# NCU03768 (asparaginase) in Neurospora crassa

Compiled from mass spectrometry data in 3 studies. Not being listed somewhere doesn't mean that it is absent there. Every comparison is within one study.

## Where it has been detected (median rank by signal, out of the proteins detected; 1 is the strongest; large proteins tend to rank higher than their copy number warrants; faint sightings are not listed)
- cultured cells: rank 850 of 3200 (2 studies, 810 to 880)
- conidia: rank 1400 of 3600 (1 study)
- mycelium: rank 2200 of 3600 (1 study)